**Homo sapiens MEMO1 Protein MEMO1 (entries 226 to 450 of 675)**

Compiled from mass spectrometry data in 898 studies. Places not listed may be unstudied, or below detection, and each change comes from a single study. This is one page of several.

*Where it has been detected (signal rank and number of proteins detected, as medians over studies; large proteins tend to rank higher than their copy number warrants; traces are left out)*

* SaOS-2 cells; #2100 of 5400 (2 studies, 2000 to 2200)
* colon cancer cells; #2200 of 6100 (1 study)
* H226 cells; #1600 of 3100 (1 study)
* HaCaT cells; #2400 of 7500 (4 studies, 2000 to 4000)
* bladder cancer cell lines; #2000 of 4900 (1 study)
* type 2 skeletal muscle fibers; #1200 of 1900 (1 study)
* HFF-1 cells; #1900 of 4700 (4 studies, 1500 to 2500)
* LOUCY cells; #1700 of 3600 (1 study)
* KM12C cells; #2300 of 6800 (1 study)
* brain microvascular endothelial cells; #2000 of 4900 (5 studies, 1400 to 2300)
* sputum; #1400 of 2600 (1 study)
* NCI-H23 cells; #2200 of 6100 (2 studies, 1900 to 2600)
* MO3.13 cells; #1600 of 3200 (1 study)
* lung tumor; #2200 of 5700 (4 studies, 1900 to 2700)
* BJ-5ta cells; #2300 of 6400 (1 study)
* HUVEC; #2300 of 6500 (5 studies, 2000 to 2500)
* hematopoietic stem cells; #1700 of 3500 (1 study)
* prostate cancer cells; #2600 of 8400 (2 studies, 2300 to 3000)
* glioblastoma cells; #2400 of 7200 (3 studies, 1500 to 2500)
* HCT116 cells; #2100 of 5400 (29 studies, middle half 1900 to 2700)
* Caki-1 cells; #1700 of 3400 (1 study)
* LNCaP cells; #2300 of 6300 (5 studies, 2200 to 2700)
* MM.1S cells; #2200 of 5600 (8 studies, middle half 1800 to 2500)
* acute myeloid leukemia cells; #1900 of 4300 (1 study)
* CCRF-CEM cells; #1800 of 3600 (1 study)
* tumor pericytes; #2200 of 5600 (1 study)
* enteroids; #2300 of 6300 (1 study)
* dermal fibroblasts; #2200 of 5800 (7 studies, 1600 to 3700)
* WM239A cells; #2500 of 7200 (1 study)
* mature monocyte-derived dendritic cells; #1800 of 3800 (1 study)
* T cells; #1900 of 4200 (4 studies, 1200 to 2500)
* ABC-1 cells; #1700 of 3300 (1 study)
* HSB-2 cells; #1700 of 3300 (1 study)
* meibomian gland carcinoma cells; #1800 of 3800 (1 study)
* left ventricle; #2100 of 5000 (5 studies, 1800 to 2500)
* THP-1 cells (Homo sapiens with Semliki Forest virus); #2100 of 4900 (1 study)
* SK-N-BE(2)-C cells; #2000 of 4700 (1 study)
* monocyte-derived mature dendritic cells; #1900 of 3900 (1 study)
* skeletal muscle; #1600 of 2900 (8 studies, middle half 1500 to 2000)
* MCF-7 cells; #2200 of 5600 (24 studies, middle half 1800 to 3100)
* BT-474 cells; #2300 of 5800 (4 studies, 1100 to 3900)
* hESC-derived organoids; #2500 of 7200 (1 study)
* lentoid bodies; #2800 of 8700 (1 study)
* ERα-CALUX cells; #2100 of 4700 (1 study)
* subcutaneous adipose tissue; #1900 of 3900 (1 study)
* PSN1 cells; #2900 of 8900 (1 study)
* urothelial tumor cells; #1900 of 3700 (1 study)
* NCI-H2030 cells; #2300 of 5600 (2 studies, 1300 to 3200)
* NALM-6 cells; #2700 of 8100 (1 study)
* cardiac organoids; #2500 of 6600 (1 study)
* HEK293T cells (Homo sapiens with Severe acute respiratory syndrome coronavirus 2); #2200 of 5200 (1 study)
* KURAMOCHI cells; #2200 of 5100 (1 study)
* KM12L4a cells; #2300 of 5600 (1 study)
* jejunal enterocytes; #2400 of 6200 (1 study)
* pancreatic stellate cells; #2000 of 4200 (1 study)
* TIG-3 cells; #2500 of 6700 (1 study)
* 22Rv1 cells; #2200 of 5100 (8 studies, middle half 1800 to 2700)
* bone marrow mesenchymal progenitor cells; #1800 of 3500 (1 study)
* ALL-SIL cells; #1800 of 3300 (1 study)
* MelJuSo cells; #2200 of 5000 (2 studies, 2000 to 2400)
* CD8+ T cell clones; #1600 of 2800 (1 study)
* CD34+ bone marrow cells; #2000 of 4100 (1 study)
* metastatic pancreatic ductal adenocarcinoma tumor; #2600 of 7000 (1 study)
* A375 cells; #2400 of 6000 (13 studies, middle half 2000 to 2700)
* low-density neutrophils; #1800 of 3200 (1 study)
* KARPAS-45 cells; #1800 of 3400 (1 study)
* SUP-T1 cells; #1700 of 3100 (1 study)
* head and neck squamous cell carcinoma tumor; #3000 of 9200 (1 study)
* VCaP cells; #2500 of 6300 (2 studies, 2000 to 2900)
* RERF-LC-KJ cells; #1800 of 3300 (1 study)
* ACH-3P cells; #1600 of 2600 (1 study)
* skin fibroblasts; #2100 of 4400 (7 studies, 1700 to 3400)
* SKOV3-IP1 cells; #2500 of 6300 (1 study)
* MOLT-16 cells; #1800 of 3400 (1 study)
* MRC-5 cells; #2200 of 4700 (2 studies, 1700 to 2600)
* neutrophils; #1700 of 3100 (4 studies, 1200 to 1900)
* uterine fluid; #1600 of 2400 (1 study)
* A549 cells (Homo sapiens with Severe acute respiratory syndrome coronavirus 2); #2000 of 4100 (4 studies, 1100 to 2300)
* P12-ICHIKAWA cells; #1800 of 3300 (1 study)
* EGI-1 cells; #2400 of 5800 (1 study)
* cancer-associated fibroblasts; #2600 of 6700 (2 studies, 2300 to 2900)
* 143B cells; #2100 of 4500 (1 study)
* dermal microvascular endothelial cells; #2600 of 6700 (2 studies)
* SW48 cells; #1900 of 3400 (1 study)
* OVCAR-3 cells; #3000 of 8700 (2 studies, 1800 to 4200)
* A1847 cells; #2100 of 4400 (1 study)
* substantia nigra; #2300 of 5200 (1 study)
* astrocytes; #2200 of 4800 (2 studies, 1500 to 2900)
* granulosa cells; #2200 of 4600 (3 studies, 1700 to 2700)
* circulating osteoprogenitor cells; #1700 of 2900 (1 study)
* WPMY-1 cells; #1800 of 3100 (1 study)
* HCT-15 cells; #2500 of 5900 (2 studies, 1800 to 3200)
* left atrium; #2400 of 5300 (1 study)
* HEL cells; #2400 of 5500 (1 study)
* BE(2)-C cells; #2400 of 5400 (2 studies, 2300 to 2500)
* iPSC-derived astrocytes; #2700 of 6900 (3 studies, 2500 to 3700)
* low-grade serous ovarian carcinoma cell lines; #2400 of 5500 (1 study)
* MDA-MB-231 cells; #2500 of 5600 (21 studies, middle half 1800 to 3200)
* RPTEC/TERT1 cells; #1900 of 3300 (2 studies, 1600 to 2200)
* cervical squamous cell carcinoma cells; #2600 of 6300 (1 study)
* dermal lymphatic endothelial cells; #2200 of 4600 (1 study)
* CD8+ T cells; #1800 of 2900 (1 study)
* ECRF24 cells; #1900 of 3300 (1 study)
* cardiac fibroblasts; #2100 of 3900 (1 study)
* A-498 cells; #2400 of 5300 (2 studies, 1900 to 2900)
* HepG2 cells; #2900 of 7400 (14 studies, middle half 2500 to 3300)
* OCI-AML2 cells; #2600 of 6100 (1 study)
* kidney tubules; #2300 of 5000 (1 study)
* trophectoderm stem cells; #1800 of 3000 (1 study)
* THP-1 cells (Homo sapiens with Mycobacterium marinum); #1800 of 3100 (1 study)
* iPSC-derived astrocytes (Homo sapiens with JC polyomavirus); #2900 of 7600 (1 study)
* NCI-H1568 cells; #2800 of 7200 (1 study)
* NT2-D1 cells; #2300 of 4800 (1 study)
* WM-266-4 cells; #1700 of 2500 (1 study)
* MRC-5 cells (Homo sapiens with Simian adenovirus Y25 with Severe acute respiratory syndrome coronavirus 2); #2600 of 5900 (1 study)
* AGS cells; #2500 of 5300 (3 studies, 1900 to 3200)
* HEK293T cells; #2700 of 6300 (26 studies, middle half 2100 to 3500)
* ovarian tumor; #2900 of 7300 (3 studies, 2400 to 3000)
* HPNE cells; #2400 of 4900 (1 study)
* myotubes; #2100 of 3700 (2 studies, 780 to 3400)
* skeletal muscle myotubes; #2000 of 3300 (1 study)
* SUM159PT cells; #2600 of 5600 (5 studies, 1800 to 3600)
* Flp-In 293 cells; #3000 of 7700 (1 study)
* placenta barrier model; #2900 of 7000 (1 study)
* peripheral blood leukemia cells; #2600 of 5600 (3 studies, 2400 to 2900)
* QBI-293 cells; #2900 of 7000 (1 study)
* Calu-3 cells (Homo sapiens with Severe acute respiratory syndrome coronavirus 2); #3000 of 7400 (4 studies, 1400 to 4400)
* cytotrophoblast progenitor cells; #1900 of 2900 (1 study)
* NCI-H292 cells; #2700 of 6000 (1 study)
* Huh7 cells; #3000 of 7500 (8 studies, middle half 2700 to 3700)
* Jurkat cells; #2900 of 7100 (10 studies, middle half 2900 to 3600)
* H4 cells; #2500 of 5100 (1 study)
* thymus; #1900 of 3100 (1 study)
* HUVEC-CS cells; #2700 of 5900 (1 study)
* peripheral blood AML blasts; #2600 of 5500 (1 study)
* lung microvascular endothelial cells; #2400 of 4600 (1 study)
* myoblasts; #2000 of 3400 (1 study)
* HPAF-II cells; #2200 of 3800 (2 studies, 1500 to 2800)
* ES-2 cells; #2400 of 4800 (1 study)
* HFFF-TERT fibroblasts (Homo sapiens with human cytomegalovirus); #2700 of 5800 (1 study)
* urothelial tumoroids; #2200 of 3800 (1 study)
* iPSC-derived macrophages; #3000 of 7200 (2 studies, 2500 to 3500)
* macrophages; #2100 of 3600 (2 studies, 1800 to 2400)
* AMO-1 cells; #2600 of 5300 (1 study)
* LM3 cells; #2600 of 5300 (1 study)
* skull bone marrow; #2400 of 4300 (1 study)
* BT-20 cells; #2800 of 6000 (2 studies, 2200 to 3300)
* colon mucosa; #2200 of 4000 (2 studies, 2000 to 2500)
* chronic lymphocytic leukemia cells; #2200 of 3600 (2 studies, 2000 to 2400)
* ARPE-19 cells; #2900 of 6600 (2 studies, 2100 to 3700)
* trophectoderm-like cells; #3300 of 8600 (1 study)
* HK-2 cells (Homo sapiens with Severe acute respiratory syndrome coronavirus 2); #2400 of 4300 (1 study)
* liver metastasis; #3000 of 7000 (1 study)
* SK-N-SH cells (Homo sapiens with West Nile virus); #2000 of 3200 (1 study)
* breast tumor; #2500 of 4600 (3 studies, 2100 to 3300)
* adipose-derived stem cells; #2000 of 3100 (1 study)
* patient-derived glioblastoma cells; #2300 of 4100 (1 study)
* medulloblastoma tumor; #3300 of 8300 (1 study)
* SH-SY5Y cells; #3200 of 7500 (11 studies, middle half 2900 to 3600)
* MOLT-4 cells; #2700 of 5600 (2 studies, 2200 to 3200)
* iPSC-derived endothelial cells; #3000 of 6700 (1 study)
* Burkitt lymphoma tumor; #2600 of 4900 (1 study)
* LN-229 cells; #2000 of 2900 (1 study)
* HFF-1 cells (Homo sapiens with Human betaherpesvirus 5); #2600 of 5100 (1 study)
* UT-7 cells; #2800 of 5900 (1 study)
* pericytes; #3000 of 6500 (1 study)
* iPSC-derived neurons; #3200 of 7500 (4 studies, 2600 to 3600)
* C-28/I2 cells; #2300 of 3800 (1 study)
* fibroblasts (Homo sapiens with human cytomegalovirus); #3000 of 6600 (1 study)
* mammary epithelial and breast cancer cell lines; #2400 of 4300 (1 study)
* thoracic aorta; #3100 of 6800 (1 study)
* DKFZ-BT40 cells; #2800 of 5600 (1 study)
* CD4+ T cells; #3300 of 7700 (2 studies, 1600 to 5000)
* KGN cells; #2400 of 4100 (3 studies, 2300 to 2700)
* HEK293 cells; #3200 of 7100 (30 studies, middle half 2600 to 3800)
* BT-549 cells; #3200 of 7000 (3 studies, 1600 to 4300)
* oral squamous cell carcinoma; #2500 of 4600 (1 study)
* T47D cells; #2800 of 5600 (5 studies, 1300 to 4000)
* myoblasts (Homo sapiens with Zika virus); #2200 of 3300 (1 study)
* NB1 cells; #3500 of 8300 (2 studies, 2500 to 4400)
* LUHMES cells; #2600 of 4700 (2 studies, 2200 to 3000)
* fibroblasts (Homo sapiens with Murine respirovirus); #3300 of 7300 (1 study)
* hepatocyte spheroids; #2200 of 3200 (3 studies, 1600 to 2400)
* colorectal adenoma; #2700 of 5200 (2 studies, 2400 to 3100)
* HGEK-16 gingival keratinocytes (Homo sapiens with Aggregatibacter actinomycetemcomitans); #2200 of 3300 (1 study)
* Merkel cell carcinoma xenograft tumor (Homo sapiens with Mus musculus); #3900 of 11000 (1 study)
* NIH:OVCAR-3 cells; #2700 of 4900 (1 study)
* 2102Ep cells; #2200 of 3200 (1 study)
* HEK293A cells; #2500 of 4400 (1 study)
* HGEK-16 gingival keratinocytes (Homo sapiens with Aggregatibacter aphrophilus); #2200 of 3300 (1 study)
* SW1990 cells; #3200 of 7000 (1 study)
* BeWo b30 cells; #2400 of 4000 (1 study)
* right atrium; #2800 of 5200 (2 studies, 2600 to 3000)
* fibroblasts; #3200 of 6800 (5 studies, 1200 to 5200)
* glioma stem cells; #3600 of 8500 (2 studies, 3300 to 3800)
* Tig120 fibroblasts; #2300 of 3500 (1 study)
* hippocampus; #2500 of 4100 (1 study)
* SK-N-SH cells; #2200 of 3300 (1 study)
* PNT1A cells; #2800 of 5300 (1 study)
* memory T cells; #2900 of 5500 (1 study)
* mesangial cells; #3200 of 6800 (1 study)
* Caki-2 cells; #2200 of 3300 (1 study)
* urinary bladder; #2600 of 4600 (1 study)
* RPMI-8226 cells; #2700 of 4900 (3 studies, 1000 to 2900)
* H4 neuroglioma cells; #2300 of 3500 (1 study)
* JeKo-1 cells; #2900 of 5500 (1 study)
* astrocytes (Homo sapiens with Severe acute respiratory syndrome coronavirus 2); #2900 of 5600 (1 study)
* SK-N-SH cells (Homo sapiens with Japanese encephalitis virus); #2200 of 3200 (1 study)
* femoral artery; #2400 of 3600 (1 study)
* CD4+ CAR-T cells; #2800 of 5100 (1 study)
* adipocytes; #2400 of 3700 (2 studies, 2000 to 2800)
* MUTZ-3 cells; #2500 of 4200 (1 study)
* patient-derived tumoroids; #3200 of 6600 (1 study)
* LX-2 cells; #3400 of 7300 (2 studies, 2800 to 3900)
* LM2 cells; #3400 of 7400 (1 study)
* A375R cells; #3000 of 5600 (1 study)
* KMS-34 cells; #2700 of 4700 (1 study)
* esophagus; #3100 of 5900 (2 studies, 2300 to 3800)
* medulloblastoma; #3500 of 7700 (2 studies, 3300 to 3800)
* GSC456 glioblastoma stem cells; #3400 of 7000 (1 study)
* brain organoids (Homo sapiens with Oropouche virus); #2900 of 5200 (1 study)
* LS174T cells; #2800 of 4700 (2 studies, 1900 to 3700)
* diffuse intrinsic pontine glioma cells; #2300 of 3300 (1 study)
* lung; #3800 of 8800 (3 studies, 3800 to 4000)
* osteosarcoma cells; #3400 of 7100 (1 study)